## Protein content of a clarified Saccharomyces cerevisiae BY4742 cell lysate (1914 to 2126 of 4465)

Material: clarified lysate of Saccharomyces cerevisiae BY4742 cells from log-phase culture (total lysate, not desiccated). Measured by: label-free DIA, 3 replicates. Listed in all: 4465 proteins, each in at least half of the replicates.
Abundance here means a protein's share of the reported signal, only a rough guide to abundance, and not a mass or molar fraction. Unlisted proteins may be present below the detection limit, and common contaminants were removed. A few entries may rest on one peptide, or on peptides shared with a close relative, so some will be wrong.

* RSC58 Chromatin structure-remodeling complex protein RSC58; 29 ppm
* ORM1 Protein ORM1; 29 ppm
* DAP1 Damage response protein 1; 29 ppm
* RSM23 Small ribosomal subunit protein mS29; 29 ppm
* RSE1 Pre-mRNA-splicing factor RSE1; 29 ppm
* MPP6 M-phase phosphoprotein 6 homolog; 29 ppm
* NUP116 Nucleoporin NUP116/NSP116; 29 ppm
* RPO41 DNA-directed RNA polymerase, mitochondrial; 29 ppm
* CSC1 Calcium permeable stress-gated cation channel 1; 29 ppm
* YNR065C Uncharacterized membrane glycoprotein YNR065C; 29 ppm
* PPH3 Serine/threonine-protein phosphatase 4 catalytic subunit; 29 ppm
* MSH1 DNA mismatch repair protein MSH1, mitochondrial; 29 ppm
* ALF1 Tubulin-specific chaperone B; 29 ppm
* SDH8 Succinate dehydrogenase assembly factor 4, mitochondrial; 29 ppm
* HTL1 High temperature lethal protein 1; 29 ppm
* TFG2 Transcription initiation factor IIF subunit beta; 29 ppm
* VPS29 Vacuolar protein sorting-associated protein 29; 29 ppm
* SME1 Small nuclear ribonucleoprotein E; 29 ppm
* RAD16 DNA repair protein RAD16; 29 ppm
* NCB2 Negative cofactor 2 complex subunit beta; 29 ppm
* UTP18 U3 small nucleolar RNA-associated protein 18; 29 ppm
* HSU1 Homocysteine/cysteine synthase; 29 ppm
* NUP82 Nucleoporin NUP82; 29 ppm
* COG7 Conserved oligomeric Golgi complex subunit 7; 29 ppm
* PHO8 Repressible alkaline phosphatase; 29 ppm
* HIP1 Histidine permease; 29 ppm
* CUZ1 CDC48-associated ubiquitin-like/zinc finger protein 1; 29 ppm
* YMR196W Uncharacterized protein YMR196W; 29 ppm
* SED5 Integral membrane protein SED5; 29 ppm
* EAF3 Chromatin modification-related protein EAF3; 29 ppm
* SPC19 DASH complex subunit SPC19; 29 ppm
* TRS120 Trafficking protein particle complex II-specific subunit 120; 29 ppm
* RCM1 25S rRNA (cytosine(2278)-C(5))-methyltransferase; 29 ppm
* DEP1 Transcriptional regulatory protein DEP1; 29 ppm
* ECM25 Protein ECM25; 28 ppm
* RTT106 Histone chaperone RTT106; 28 ppm
* SSL2 General transcription and DNA repair factor IIH helicase/translocase subunit XPB/SSL2; 28 ppm
* NKP1 Inner kinetochore subunit NKP1; 28 ppm
* KAP114 Importin subunit beta-5; 28 ppm
* PAP2 Poly(A) RNA polymerase protein 2; 28 ppm
* RIB1 GTP cyclohydrolase-2; 28 ppm
* RAF1 Trans-acting factor D; 28 ppm
* YSH1 Endoribonuclease YSH1; 28 ppm
* LSB5 LAS seventeen-binding protein 5; 28 ppm
* MNN10 Probable alpha-1,6-mannosyltransferase MNN10; 28 ppm
* MIX23 Mitochondrial intermembrane space cysteine motif-containing protein MIX23; 28 ppm
* POL3 DNA polymerase delta catalytic subunit; 28 ppm
* HXT1 Low-affinity glucose transporter HXT1; 28 ppm
* TYW1 S-adenosyl-L-methionine-dependent tRNA 4-demethylwyosine synthase; 28 ppm
* BOI1 BEM1-interacting protein 1; 28 ppm
* NAM7 ATP-dependent helicase NAM7; 28 ppm
* PET123 Small ribosomal subunit protein mS26; 28 ppm
* LGE1 Transcriptional regulatory protein LGE1; 28 ppm
* COX12 Cytochrome c oxidase subunit 12, mitochondrial; 28 ppm
* PEP8 Carboxypeptidase Y-deficient protein 8; 28 ppm
* RAD3 General transcription and DNA repair factor IIH helicase subunit XPD/RAD3; 28 ppm
* SDS24 Protein SDS24; 28 ppm
* RPE1 Ribulose-phosphate 3-epimerase; 28 ppm
* MRPL20 Large ribosomal subunit protein mL58; 28 ppm
* VAN1 Mannan polymerase I complex VAN1 subunit; 28 ppm
* NUF2 Kinetochore protein NUF2; 28 ppm
* SSO1 Protein SSO1; 28 ppm
* TAP42 Type 2A phosphatase-associated protein 42; 28 ppm
* VPS27 Vacuolar protein sorting-associated protein 27; 28 ppm
* HRR25 Casein kinase I homolog HRR25; 28 ppm
* HRT1 RING-box protein HRT1; 28 ppm
* AIM2 Protein AIM2; 27 ppm
* RNH203 Ribonuclease H2 subunit C; 27 ppm
* RAD51 DNA repair protein RAD51; 27 ppm
* RCO1 Transcriptional regulatory protein RCO1; 27 ppm
* MRPL19 Large ribosomal subunit protein uL11m; 27 ppm
* LOS1 Exportin-T; 27 ppm
* ERV41 ER-derived vesicles protein ERV41; 27 ppm
* FYV7 rRNA-processing protein FYV7; 27 ppm
* NST1 Stress response protein NST1; 27 ppm
* RPS25A Small ribosomal subunit protein eS25A; 27 ppm
* SPC105 Outer kinetochore KNL1 complex subunit SPC105; 27 ppm
* MAK10 N-alpha-acetyltransferase 35, NatC auxiliary subunit; 27 ppm
* KTR6 Mannosyltransferase KTR6; 27 ppm
* YBL081W Uncharacterized protein YBL081W; 27 ppm
* COG3 Conserved oligomeric Golgi complex subunit 3; 27 ppm
* SKN7 Transcription factor SKN7; 27 ppm
* PLB2 Lysophospholipase 2; 27 ppm
* FTR1 Plasma membrane iron permease; 27 ppm
* CTF8 Chromosome transmission fidelity protein 8; 27 ppm
* POP1 Ribonucleases P/MRP protein subunit POP1; 27 ppm
* GLE2 mRNA export factor GLE2; 27 ppm
* YKL133C Protein MRG3-like; 27 ppm
* ATG42 Vacuolar serine-type carboxypeptidase ATG42; 27 ppm
* IOC2 ISWI one complex protein 2; 27 ppm
* YBP1 YAP1-binding protein 1; 27 ppm
* ATG27 Autophagy-related protein 27; 27 ppm
* NGR1 Negative growth regulatory protein NGR1; 27 ppm
* YCG1 Condensin complex subunit 3; 27 ppm
* XKS1 Xylulose kinase; 27 ppm
* FAL1 ATP-dependent RNA helicase FAL1; 27 ppm
* GPA1 Guanine nucleotide-binding protein alpha-1 subunit; 27 ppm
* EMC2 ER membrane protein complex subunit 2; 27 ppm
* NUP133 Nucleoporin NUP133; 27 ppm
* MYO4 Myosin-4; 27 ppm
* IVY1 Protein IVY1; 26 ppm
* APM4 AP-2 complex subunit mu; 26 ppm
* MAD1 Spindle assembly checkpoint component MAD1; 26 ppm
* VID30 GID complex subunit 1; 26 ppm
* CMK1 Calcium/calmodulin-dependent protein kinase I; 26 ppm
* DPB2 DNA polymerase epsilon subunit B; 26 ppm
* GTT1 Glutathione S-transferase 1; 26 ppm
* SWP1 Dolichyl-diphosphooligosaccharide--protein glycosyltransferase subunit SWP1; 26 ppm
* LEM3 Phospholipid-transporting ATPase accessory subunit LEM3; 26 ppm
* TSC10 3-ketodihydrosphingosine reductase TSC10; 26 ppm
* COG1 Conserved oligomeric Golgi complex subunit 1; 26 ppm
* MRPL40 Large ribosomal subunit protein uL24m; 26 ppm
* RPS9B Small ribosomal subunit protein uS4B; 26 ppm
* TEX1 Protein TEX1; 26 ppm
* DJP1 DnaJ-like protein 1; 26 ppm
* END3 Actin cytoskeleton-regulatory complex protein END3; 26 ppm
* HTB2 Histone H2B.2; 26 ppm
* CBF1 Centromere-binding protein 1; 26 ppm
* TPT1 tRNA 2'-phosphotransferase; 26 ppm
* SPE1 Ornithine decarboxylase; 26 ppm
* EKI1 Ethanolamine kinase; 26 ppm
* MRPL28 Large ribosomal subunit protein mL40; 26 ppm
* REF2 RNA end formation protein 2; 26 ppm
* OSH6 Oxysterol-binding protein homolog 6; 26 ppm
* KIN2 Serine/threonine-protein kinase KIN2; 26 ppm
* FUN26 Nucleoside transporter FUN26; 26 ppm
* YGL159W Uncharacterized protein YGL159W; 26 ppm
* YDR248C Probable gluconokinase; 26 ppm
* CIN5 AP-1-like transcription factor YAP4; 26 ppm
* UBC9 SUMO-conjugating enzyme UBC9; 26 ppm
* GCG1 Glutathione-specific gamma-glutamylcyclotransferase; 26 ppm
* NBP2 NAP1-binding protein 2; 26 ppm
* CDC25 Cell division control protein 25; 26 ppm
* SWI1 SWI/SNF chromatin-remodeling complex subunit SWI1; 26 ppm
* DPH6 Diphthine--ammonia ligase; 26 ppm
* BOL1 BolA-like protein 1; 26 ppm
* DOT6 Transcriptional regulatory protein DOT6; 26 ppm
* UTP15 U3 small nucleolar RNA-associated protein 15; 26 ppm
* YMR1 Phosphoinositide 3-phosphatase; 26 ppm
* DID4 DOA4-independent degradation protein 4; 26 ppm
* MIA40 Mitochondrial intermembrane space import and assembly protein 40; 26 ppm
* LEA1 U2 small nuclear ribonucleoprotein A'; 26 ppm
* BUR6 Negative cofactor 2 complex subunit alpha; 26 ppm
* MSI1 Histone-binding protein MSI1; 26 ppm
* BUL2 Ubiquitin ligase-binding protein BUL2; 26 ppm
* AGC1 Mitochondrial aspartate-glutamate transporter AGC1; 26 ppm
* MCT1 Malonyl CoA-acyl carrier protein transacylase, mitochondrial; 26 ppm
* YMR090W UPF0659 protein YMR090W; 26 ppm
* ERG8 Phosphomevalonate kinase; 26 ppm
* RRP40 Exosome complex component RRP40; 26 ppm
* OSM1 Fumarate reductase 2; 26 ppm
* COQ11 MIOREX complex component 2; 26 ppm
* BMT5 25S rRNA (uridine(2634)-N(3))-methyltransferase; 26 ppm
* ADD37 Alpha1-proteinase inhibitor-degradation deficient protein 37; 25 ppm
* CIT2 Citrate synthase, peroxisomal; 25 ppm
* PLP1 Phosducin-like protein 1; 25 ppm
* YPR172W Pyridoxamine 5'-phosphate oxidase homolog; 25 ppm
* PEX19 Peroxisomal membrane protein import receptor PEX19; 25 ppm
* ORC1 Origin recognition complex subunit 1; 25 ppm
* ALG5 Dolichyl-phosphate beta-glucosyltransferase; 25 ppm
* DTD1 D-aminoacyl-tRNA deacylase; 25 ppm
* MSC6 Meiotic sister-chromatid recombination protein 6, mitochondrial; 25 ppm
* ERG4 Delta(24(24(1)))-sterol reductase ERG4; 25 ppm
* EMC5 ER membrane protein complex subunit 5; 25 ppm
* RUD3 GRIP domain-containing protein RUD3; 25 ppm
* JSN1 Protein JSN1; 25 ppm
* CPR5 Peptidyl-prolyl cis-trans isomerase D; 25 ppm
* ERG3 Delta(7)-sterol 5(6)-desaturase ERG3; 25 ppm
* ATG9 Autophagy-related protein 9; 25 ppm
* TFB2 General transcription and DNA repair factor IIH subunit TFB2; 25 ppm
* CUE3 RQC trigger complex subunit CUE3; 25 ppm
* NCS6 Cytoplasmic tRNA 2-thiolation protein 1; 25 ppm
* YPP1 Cargo-transport protein YPP1; 25 ppm
* FMS1 Polyamine oxidase FMS1; 25 ppm
* PRP8 Pre-mRNA-splicing factor 8; 25 ppm
* UBX5 UBX domain-containing protein 5; 25 ppm
* EDC3 Enhancer of mRNA-decapping protein 3; 25 ppm
* EMP70 Transmembrane 9 superfamily member 1; 25 ppm
* RSM27 Small ribosomal subunit protein mS33; 25 ppm
* MFT1 THO complex subunit MFT1; 25 ppm
* UFD4 Ubiquitin fusion degradation protein 4; 25 ppm
* ATP4 ATP synthase subunit 4, mitochondrial; 25 ppm
* YGR266W Uncharacterized protein YGR266W; 25 ppm
* VPS4 Vacuolar protein sorting-associated protein 4; 25 ppm
* IGO2 mRNA stability protein IGO2; 25 ppm
* TFA2 Transcription initiation factor IIE subunit beta; 25 ppm
* AKR1 Palmitoyltransferase AKR1; 25 ppm
* MDE1 Methylthioribulose-1-phosphate dehydratase; 25 ppm
* YAH1 Adrenodoxin homolog, mitochondrial; 25 ppm
* GPB1 Guanine nucleotide-binding protein subunit beta 1; 25 ppm
* MXR2 Peptide methionine sulfoxide reductase 2; 25 ppm
* MSC7 Putative aldehyde dehydrogenase-like protein YHR039C; 25 ppm
* VMS1 tRNA endonuclease VMS1; 25 ppm
* CTK1 CTD kinase subunit alpha; 25 ppm
* BUD7 Bud site selection protein 7; 25 ppm
* MET14 Adenylyl-sulfate kinase; 25 ppm
* YJL070C Inactive deaminase YJL070C; 25 ppm
* YMD8 Putative nucleotide-sugar transporter YMD8; 25 ppm
* TRA1 SAGA complex/NuA4 acetyltransferase complex subunit TRA1; 25 ppm
* MVP1 Sorting nexin MVP1; 25 ppm
* ELM1 Serine/threonine-protein kinase ELM1; 25 ppm
* CAC2 Chromatin assembly factor 1 subunit B; 25 ppm
* ASG1 Activator of stress genes 1; 25 ppm
* SKT5 Chitin synthase regulator SKT5; 25 ppm
* MRPS5 Small ribosomal subunit protein uS5m; 25 ppm
* CWC21 Pre-mRNA-splicing factor CWC21; 25 ppm
* ECM21 Protein ECM21; 25 ppm
* NTA1 Protein N-terminal amidase; 25 ppm
* FCF2 rRNA-processing protein FCF2; 25 ppm
* TFA1 Transcription initiation factor IIE subunit alpha; 25 ppm
* RPL11B Large ribosomal subunit protein uL5B; 25 ppm
* YHR202W Uncharacterized protein YHR202W; 24 ppm
* TPO3 Polyamine transporter 3; 24 ppm